## TG 13:0_14:0_16:0

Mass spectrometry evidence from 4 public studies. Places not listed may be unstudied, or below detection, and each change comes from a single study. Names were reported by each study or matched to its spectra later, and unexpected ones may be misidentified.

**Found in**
  17CM98 cells (Canis lupus familiaris) [1 study]
  Abram cells (Canis lupus familiaris) [1 study]
  Angus cells (Canis lupus familiaris) [1 study]
  Bliley cells (Canis lupus familiaris) [1 study]
  C2 cells (Canis lupus familiaris) [1 study]
  CML10C2 cells (Canis lupus familiaris) [1 study]
  CML6M cells (Canis lupus familiaris) [1 study]
  CMT12 cells (Canis lupus familiaris) [1 study]
  CMT27 cells (Canis lupus familiaris) [1 study]
  Cindy-HSA cells (Canis lupus familiaris) [1 study]
  D17 cells (Canis lupus familiaris) [1 study]
  DH82 cells (Canis lupus familiaris) [1 study]
  Den-HSA cells (Canis lupus familiaris) [1 study]
  Gracie cells (Canis lupus familiaris) [1 study]
  HMPOS cells (Canis lupus familiaris) [1 study]
  Jones cells (Canis lupus familiaris) [1 study]
  Kinsey cells (Canis lupus familiaris) [1 study]
  Moresco cells (Canis lupus familiaris) [1 study]
  Nike cells (Canis lupus familiaris) [1 study]
  OS24 cells (Canis lupus familiaris) [1 study]
  OSA8 cells (Canis lupus familiaris) [1 study]
  PARKS cells (Canis lupus familiaris) [1 study]
  SB cells (Canis lupus familiaris) [1 study]
  STSA-1 cells (Canis lupus familiaris) [1 study]
  Tyler1 cells (Canis lupus familiaris) [1 study]
  Tyler2 cells (Canis lupus familiaris) [1 study]
  Yamane cells (Canis lupus familiaris) [1 study]
  skeletal muscle (Danio rerio) [1 study]
  head (Drosophila melanogaster) [1 study]
  brown adipose tissue (Mus musculus) [1 study]